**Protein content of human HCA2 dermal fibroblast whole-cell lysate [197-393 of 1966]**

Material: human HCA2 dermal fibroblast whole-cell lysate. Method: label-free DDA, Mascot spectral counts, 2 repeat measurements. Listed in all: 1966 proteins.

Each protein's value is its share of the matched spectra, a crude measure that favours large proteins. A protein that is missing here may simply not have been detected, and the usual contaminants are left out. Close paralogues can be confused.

| Rank | Gene | Accession | Name | Share (ppm) | Detected in |
| --- | --- | --- | --- | --- | --- |
| 197 | GDI2 | P50395 | Rab GDP dissociation inhibitor beta | 1000 | 2/2 |
| 198 | PRDX6 | P30041 | Peroxiredoxin-6 | 1000 | 2/2 |
| 199 | ILF3 | Q12906 | Interleukin enhancer-binding factor 3 | 1000 | 2/2 |
| 200 | BASP1 | P80723 | Brain acid soluble protein 1 | 1000 | 2/2 |
| 201 | HNRNPU | Q00839 | Heterogeneous nuclear ribonucleoprotein U | 1000 | 2/2 |
| 202 | SCP2 | NLTP_HUMAN | Non-specific lipid-transfer protein | 1000 | 2/2 |
| 203 | ATP1A1 | P05023 | Sodium/potassium-transporting ATPase subunit alpha-1 | 1000 | 2/2 |
| 204 | RAD23B | P54727 | UV excision repair protein RAD23 homolog B | 1000 | 2/2 |
| 205 | ATP6V1B2 | P21281 | V-type proton ATPase subunit B, brain isoform | 1000 | 2/2 |
| 206 | SERPINB6 | P35237 | Serpin B6 | 1000 | 2/2 |
| 207 | HSP90AB1 | P08238 | Heat shock protein HSP 90-beta | 1000 | 2/2 |
| 208 | GANAB | Q14697 | Neutral alpha-glucosidase AB | 1000 | 2/2 |
| 209 | PCBP1 | Q15365 | Poly(rC)-binding protein 1 | 1000 | 2/2 |
| 210 | HK1 | P19367 | Hexokinase-1 | 1000 | 2/2 |
| 211 | MAP1A | P78559 | Microtubule-associated protein 1A | 990 | 2/2 |
| 212 | LCP1 | P13796 | Plastin-2 | 990 | 2/2 |
| 213 | RPL4 | P36578 | Large ribosomal subunit protein uL4 | 990 | 2/2 |
| 214 | AARS1 | P49588 | Alanine--tRNA ligase, cytoplasmic | 990 | 2/2 |
| 215 | STRAP | Q9Y3F4 | Serine-threonine kinase receptor-associated protein | 980 | 2/2 |
| 216 | MARCKS | P29966 | Myristoylated alanine-rich C-kinase substrate | 980 | 2/2 |
| 217 | GLUD1 | P00367 | Glutamate dehydrogenase 1, mitochondrial | 980 | 2/2 |
| 218 | CTTN | Q14247 | Src substrate cortactin | 980 | 2/2 |
| 219 | DDX3X | O00571 | ATP-dependent RNA helicase DDX3X | 980 | 2/2 |
| 220 | HSPH1 | Q92598 | Heat shock protein 105 kDa | 970 | 2/2 |
| 221 | COPB1 | P53618 | Coatomer subunit beta | 970 | 2/2 |
| 222 | IFIT3 | O14879 | Interferon-induced protein with tetratricopeptide repeats 3 | 960 | 2/2 |
| 223 | YBX1 | P67809 | Y-box-binding protein 1 | 960 | 2/2 |
| 224 | G6PD | P11413 | Glucose-6-phosphate 1-dehydrogenase | 950 | 2/2 |
| 225 | ARCN1 | P48444 | Coatomer subunit delta | 940 | 2/2 |
| 226 | OXCT1 | P55809 | Succinyl-CoA:3-ketoacid coenzyme A transferase 1, mitochondrial | 940 | 2/2 |
| 227 | PDIA6 | Q15084 | Protein disulfide-isomerase A6 | 940 | 2/2 |
| 228 | ETFA | P13804 | Electron transfer flavoprotein subunit alpha, mitochondrial | 940 | 2/2 |
| 229 | YARS1 | P54577 | Tyrosine--tRNA ligase, cytoplasmic | 940 | 2/2 |
| 230 | H2BC3/H2BC11/H2BC17/… | P33778 | Histone H2B type 1-B | 930 | 2/2 |
| 231 | RUVBL2 | Q9Y230 | RuvB-like 2 | 920 | 2/2 |
| 232 | PSMC4 | P43686 | 26S proteasome regulatory subunit 6B | 920 | 2/2 |
| 233 | GOT1 | P17174 | Aspartate aminotransferase, cytoplasmic | 920 | 2/2 |
| 234 | CALM1/CALM2/CALM3 | P0DP23 | Calmodulin-1 | 920 | 2/2 |
| 235 | CAPZB | P47756 | F-actin-capping protein subunit beta | 910 | 2/2 |
| 236 | NDUFS1 | P28331 | NADH-ubiquinone oxidoreductase 75 kDa subunit, mitochondrial | 910 | 2/2 |
| 237 | ECHS1 | P30084 | Enoyl-CoA hydratase, mitochondrial | 890 | 2/2 |
| 238 | PRKAR1A | P10644 | cAMP-dependent protein kinase type I-alpha regulatory subunit | 890 | 2/2 |
| 239 | SFPQ | P23246 | Splicing factor, proline- and glutamine-rich | 890 | 2/2 |
| 240 | PEBP1 | P30086 | Phosphatidylethanolamine-binding protein 1 | 890 | 2/2 |
| 241 | SEPTIN7 | Q16181 | Septin-7 | 890 | 2/2 |
| 242 | COL6A1 | P12109 | Collagen alpha-1(VI) chain | 890 | 2/2 |
| 243 | MDH1 | P40925 | Malate dehydrogenase, cytoplasmic | 880 | 2/2 |
| 244 | CCT3 | P49368 | T-complex protein 1 subunit gamma | 880 | 2/2 |
| 245 | COPG1 | Q9Y678 | Coatomer subunit gamma-1 | 860 | 1/2 |
| 246 | LAP3 | P28838 | Cytosol aminopeptidase | 860 | 2/2 |
| 247 | PICALM | Q13492 | Phosphatidylinositol-binding clathrin assembly protein | 860 | 2/2 |
| 248 | PGD | P52209 | 6-phosphogluconate dehydrogenase, decarboxylating | 860 | 2/2 |
| 249 | HSPE1 | P61604 | 10 kDa heat shock protein, mitochondrial | 850 | 2/2 |
| 250 | PA2G4 | Q9UQ80 | Proliferation-associated protein 2G4 | 850 | 2/2 |
| 251 | SDHA | P31040 | Succinate dehydrogenase [ubiquinone] flavoprotein subunit, mitochondrial | 850 | 2/2 |
| 252 | PPP1CA | P62136 | Serine/threonine-protein phosphatase PP1-alpha catalytic subunit | 840 | 2/2 |
| 253 | PTBP1 | P26599 | Polypyrimidine tract-binding protein 1 | 840 | 2/2 |
| 254 | PSMC2 | P35998 | 26S proteasome regulatory subunit 7 | 840 | 2/2 |
| 255 | TUBB4B | P68371 | Tubulin beta-4B chain | 840 | 2/2 |
| 256 | ACTR3 | P61158 | Actin-related protein 3 | 840 | 2/2 |
| 257 | PGLS | O95336 | 6-phosphogluconolactonase | 830 | 2/2 |
| 258 | PRKCSH | P14314 | Glucosidase 2 subunit beta | 830 | 2/2 |
| 259 | CMPK1 | P30085 | UMP-CMP kinase | 830 | 2/2 |
| 260 | TRIOBP | Q9H2D6 | TRIO and F-actin-binding protein | 820 | 2/2 |
| 261 | CALU | O43852 | Calumenin | 820 | 2/2 |
| 262 | EZR | P15311 | Ezrin | 820 | 2/2 |
| 263 | PHB | PHB_HUMAN | Prohibitin | 820 | 2/2 |
| 264 | CANX | P27824 | Calnexin | 820 | 1/2 |
| 265 | ANXA7 | P20073 | Annexin A7 | 820 | 2/2 |
| 266 | EPRS1 | P07814 | Bifunctional glutamate/proline--tRNA ligase | 810 | 2/2 |
| 267 | NPM1 | P06748 | Nucleophosmin | 810 | 2/2 |
| 268 | GSTO1 | P78417 | Glutathione S-transferase omega-1 | 800 | 2/2 |
| 269 | TPD52L2 | O43399 | Tumor protein D54 | 800 | 2/2 |
| 270 | UGDH | O60701 | UDP-glucose 6-dehydrogenase | 800 | 2/2 |
| 271 | FKBP1A | P62942 | Peptidyl-prolyl cis-trans isomerase FKBP1A | 800 | 2/2 |
| 272 | RTRAF | Q9Y224 | RNA transcription, translation and transport factor protein | 800 | 2/2 |
| 273 | MMP1 | P03956 | Interstitial collagenase | 800 | 2/2 |
| 274 | CBR1 | P16152 | Carbonyl reductase [NADPH] 1 | 800 | 2/2 |
| 275 | NSF | P46459 | Vesicle-fusing ATPase | 790 | 2/2 |
| 276 | WASHC2A | Q641Q2 | WASH complex subunit 2A | 790 | 2/2 |
| 277 | TCP1 | P17987 | T-complex protein 1 subunit alpha | 790 | 2/2 |
| 278 | LIMA1 | Q9UHB6 | LIM domain and actin-binding protein 1 | 780 | 2/2 |
| 279 | OPTN | Q96CV9 | Optineurin | 780 | 2/2 |
| 280 | RAB7A | P51149 | Ras-related protein Rab-7a | 780 | 2/2 |
| 281 | PSMC6 | P62333 | 26S proteasome regulatory subunit 10B | 780 | 2/2 |
| 282 | UBE2L3 | P68036 | Ubiquitin-conjugating enzyme E2 L3 | 780 | 2/2 |
| 283 | HMGA1 | P17096 | High mobility group protein HMG-I/HMG-Y | 780 | 2/2 |
| 284 | CPOX | P36551 | Oxygen-dependent coproporphyrinogen-III oxidase, mitochondrial | 780 | 2/2 |
| 285 | SUCLG2 | Q96I99 | Succinate--CoA ligase [GDP-forming] subunit beta, mitochondrial | 780 | 2/2 |
| 286 | UGP2 | Q16851 | UTP--glucose-1-phosphate uridylyltransferase | 770 | 2/2 |
| 287 | ACTA2/ACTC1/ACTG2/… | P62736 | Actin, aortic smooth muscle | 770 | 2/2 |
| 288 | EIF3A | Q14152 | Eukaryotic translation initiation factor 3 subunit A | 770 | 2/2 |
| 289 | RPL3 | P39023 | Large ribosomal subunit protein uL3 | 760 | 2/2 |
| 290 | GOLGB1 | Q14789 | Golgin subfamily B member 1 | 760 | 2/2 |
| 291 | HIBADH | P31937 | 3-hydroxyisobutyrate dehydrogenase, mitochondrial | 760 | 2/2 |
| 292 | LGALS3 | P17931 | Galectin-3 | 760 | 2/2 |
| 293 | KPNB1 | Q14974 | Importin subunit beta-1 | 760 | 2/2 |
| 294 | EHD2 | Q9NZN4 | EH domain-containing protein 2 | 750 | 2/2 |
| 295 | COL6A2 | P12110 | Collagen alpha-2(VI) chain | 750 | 2/2 |
| 296 | HSD17B10 | Q99714 | 3-hydroxyacyl-CoA dehydrogenase type-2 | 750 | 2/2 |
| 297 | AK2 | P54819 | Adenylate kinase 2, mitochondrial | 750 | 2/2 |
| 298 | HDGF | P51858 | Hepatoma-derived growth factor | 750 | 1/2 |
| 299 | VDAC2 | P45880 | Non-selective voltage-gated ion channel VDAC2 | 750 | 2/2 |
| 300 | PDHB | P11177 | Pyruvate dehydrogenase E1 component subunit beta, mitochondrial | 750 | 2/2 |
| 301 | NME2 | P22392 | Nucleoside diphosphate kinase B | 750 | 2/2 |
| 302 | AHCY | P23526 | Adenosylhomocysteinase | 750 | 2/2 |
| 303 | CORO1C | Q9ULV4 | Coronin-1C | 750 | 2/2 |
| 304 | RDX | P35241 | Radixin | 750 | 2/2 |
| 305 | HNRNPR | O43390 | Heterogeneous nuclear ribonucleoprotein R | 750 | 2/2 |
| 306 | CD109 | Q6YHK3 | CD109 antigen | 750 | 2/2 |
| 307 | RPL12 | P30050 | Large ribosomal subunit protein uL11 | 750 | 2/2 |
| 308 | PC | P11498 | Pyruvate carboxylase, mitochondrial | 750 | 2/2 |
| 309 | KYNU | Q16719 | Kynureninase | 750 | 2/2 |
| 310 | RPL6 | Q02878 | Large ribosomal subunit protein eL6 | 750 | 2/2 |
| 311 | CCT7 | Q99832 | T-complex protein 1 subunit eta | 750 | 2/2 |
| 312 | RPSA | P08865 | Small ribosomal subunit protein uS2 | 740 | 2/2 |
| 313 | MYLK | Q15746 | Myosin light chain kinase, smooth muscle | 740 | 2/2 |
| 314 | MAP1B | P46821 | Microtubule-associated protein 1B | 740 | 2/2 |
| 315 | PSMD2 | Q13200 | 26S proteasome non-ATPase regulatory subunit 2 | 740 | 2/2 |
| 316 | UBAP2L | Q14157 | Ubiquitin-associated protein 2-like | 740 | 2/2 |
| 317 | SH3KBP1 | Q96B97 | SH3 domain-containing kinase-binding protein 1 | 740 | 2/2 |
| 318 | HNRNPF | P52597 | Heterogeneous nuclear ribonucleoprotein F | 740 | 2/2 |
| 319 | LPP | Q93052 | Lipoma-preferred partner | 730 | 2/2 |
| 320 | NME1 | P15531 | Nucleoside diphosphate kinase A | 730 | 2/2 |
| 321 | PSMC1 | P62191 | 26S proteasome regulatory subunit 4 | 730 | 2/2 |
| 322 | U2AF2 | P26368 | Splicing factor U2AF 65 kDa subunit | 730 | 2/2 |
| 323 | CAVIN3 | Q969G5 | Caveolae-associated protein 3 | 730 | 2/2 |
| 324 | SERBP1 | PAIRB_HUMAN | Plasminogen activator inhibitor 1 RNA-binding protein | 730 | 2/2 |
| 325 | CBX3 | Q13185 | Chromobox protein homolog 3 | 730 | 2/2 |
| 326 | ADH5 | P11766 | Alcohol dehydrogenase class-3 | 730 | 2/2 |
| 327 | ITGA2 | P17301 | Integrin alpha-2 | 720 | 2/2 |
| 328 | RPN1 | P04843 | Dolichyl-diphosphooligosaccharide--protein glycosyltransferase subunit 1 | 720 | 2/2 |
| 329 | RPL7A | P62424 | Large ribosomal subunit protein eL8 | 720 | 2/2 |
| 330 | PGM1 | P36871 | Phosphoglucomutase-1 | 720 | 2/2 |
| 331 | CSDE1 | O75534 | Cold shock domain-containing protein E1 | 710 | 2/2 |
| 332 | KLC1 | Q07866 | Kinesin light chain 1 | 710 | 2/2 |
| 333 | ACADVL | P49748 | Very long-chain specific acyl-CoA dehydrogenase, mitochondrial | 710 | 2/2 |
| 334 | HNRNPH1 | P31943 | Heterogeneous nuclear ribonucleoprotein H | 710 | 2/2 |
| 335 | PSMC5 | P62195 | 26S proteasome regulatory subunit 8 | 710 | 2/2 |
| 336 | DDX5 | P17844 | Probable ATP-dependent RNA helicase DDX5 | 710 | 2/2 |
| 337 | GNS | P15586 | N-acetylglucosamine-6-sulfatase | 710 | 2/2 |
| 338 | PRKDC | P78527 | DNA-dependent protein kinase catalytic subunit | 710 | 1/2 |
| 339 | TWF2 | Q6IBS0 | Twinfilin-2 | 710 | 2/2 |
| 340 | VDAC1 | P21796 | Non-selective voltage-gated ion channel VDAC1 | 710 | 2/2 |
| 341 | MTAP | Q13126 | S-methyl-5'-thioadenosine phosphorylase | 710 | 2/2 |
| 342 | HNRNPDL | O14979 | Heterogeneous nuclear ribonucleoprotein D-like | 710 | 2/2 |
| 343 | KHDRBS1 | Q07666 | KH domain-containing, RNA-binding, signal transduction-associated protein 1 | 700 | 2/2 |
| 344 | FAM114A1 | Q8IWE2 | Protein NOXP20 | 700 | 2/2 |
| 345 | GPD2 | P43304 | Glycerol-3-phosphate dehydrogenase, mitochondrial | 700 | 2/2 |
| 346 | H4C1 | P62805 | Histone H4 | 700 | 2/2 |
| 347 | DHX9 | Q08211 | ATP-dependent RNA helicase A | 700 | 2/2 |
| 348 | FUBP3 | Q96I24 | Far upstream element-binding protein 3 | 690 | 2/2 |
| 349 | HNRNPD | Q14103 | Heterogeneous nuclear ribonucleoprotein D0 | 690 | 2/2 |
| 350 | TUBA1B | P68363 | Tubulin alpha-1B chain | 690 | 2/2 |
| 351 | PEPD | P12955 | Xaa-Pro dipeptidase | 690 | 2/2 |
| 352 | HNRNPL | P14866 | Heterogeneous nuclear ribonucleoprotein L | 690 | 2/2 |
| 353 | COPS4 | Q9BT78 | COP9 signalosome complex subunit 4 | 690 | 2/2 |
| 354 | VASN | Q6EMK4 | Vasorin | 690 | 2/2 |
| 355 | DBNL | Q9UJU6 | Drebrin-like protein | 690 | 2/2 |
| 356 | HNRNPH2 | P55795 | Heterogeneous nuclear ribonucleoprotein H2 | 690 | 2/2 |
| 357 | ADH1B | P00325 | All-trans-retinol dehydrogenase [NAD(+)] ADH1B | 680 | 2/2 |
| 358 | RPS3A | P61247 | Small ribosomal subunit protein eS1 | 680 | 2/2 |
| 359 | SNX6 | Q9UNH7 | Sorting nexin-6 | 680 | 2/2 |
| 360 | CAPNS1 | P04632 | Calpain small subunit 1 | 680 | 2/2 |
| 361 | ARHGDIA | P52565 | Rho GDP-dissociation inhibitor 1 | 680 | 2/2 |
| 362 | PSMA6 | P60900 | Proteasome subunit alpha type-6 | 680 | 2/2 |
| 363 | RPS4X | P62701 | Small ribosomal subunit protein eS4, X isoform | 680 | 2/2 |
| 364 | ILF2 | Q12905 | Interleukin enhancer-binding factor 2 | 680 | 2/2 |
| 365 | CSPG4 | Q6UVK1 | Chondroitin sulfate proteoglycan 4 | 680 | 2/2 |
| 366 | XRCC5 | P13010 | X-ray repair cross-complementing protein 5 | 680 | 2/2 |
| 367 | USP5 | P45974 | Ubiquitin carboxyl-terminal hydrolase 5 | 670 | 2/2 |
| 368 | FBN1 | P35555 | Fibrillin-1 | 670 | 2/2 |
| 369 | ETFB | P38117 | Electron transfer flavoprotein subunit beta | 670 | 2/2 |
| 370 | TFPI2 | P48307 | Tissue factor pathway inhibitor 2 | 670 | 2/2 |
| 371 | NUCB1 | Q02818 | Nucleobindin-1 | 670 | 2/2 |
| 372 | GSR | P00390 | Glutathione reductase, mitochondrial | 670 | 2/2 |
| 373 | DSTN | P60981 | Destrin | 660 | 2/2 |
| 374 | VASP | P50552 | Vasodilator-stimulated phosphoprotein | 660 | 2/2 |
| 375 | CRK | P46108 | Adapter molecule crk | 660 | 2/2 |
| 376 | CAT | P04040 | Catalase | 660 | 2/2 |
| 377 | IGF2BP2 | Q9Y6M1 | Insulin-like growth factor 2 mRNA-binding protein 2 | 660 | 2/2 |
| 378 | TGM2 | P21980 | Protein-glutamine gamma-glutamyltransferase 2 | 660 | 2/2 |
| 379 | PRDX3 | P30048 | Thioredoxin-dependent peroxide reductase, mitochondrial | 660 | 2/2 |
| 380 | NDRG1 | Q92597 | Protein NDRG1 | 660 | 2/2 |
| 381 | RPS8 | P62241 | Small ribosomal subunit protein eS8 | 650 | 2/2 |
| 382 | PCK2 | Q16822 | Phosphoenolpyruvate carboxykinase [GTP], mitochondrial | 650 | 2/2 |
| 383 | ESYT1 | Q9BSJ8 | Extended synaptotagmin-1 | 650 | 2/2 |
| 384 | MATR3 | P43243 | Matrin-3 | 650 | 2/2 |
| 385 | CDV3 | Q9UKY7 | Protein CDV3 homolog | 640 | 2/2 |
| 386 | CNN2 | Q99439 | Calponin-2 | 640 | 2/2 |
| 387 | GMPS | P49915 | GMP synthase [glutamine-hydrolyzing] | 640 | 2/2 |
| 388 | HNRNPH3 | P31942 | Heterogeneous nuclear ribonucleoprotein H3 | 640 | 2/2 |
| 389 | AK1 | P00568 | Adenylate kinase isoenzyme 1 | 640 | 2/2 |
| 390 | CFL2 | Q9Y281 | Cofilin-2 | 640 | 2/2 |
| 391 | S100A10 | P60903 | Protein S100-A10 | 640 | 2/2 |
| 392 | LRRC47 | Q8N1G4 | Leucine-rich repeat-containing protein 47 | 640 | 2/2 |
| 393 | PPA1 | Q15181 | Inorganic pyrophosphatase | 640 | 2/2 |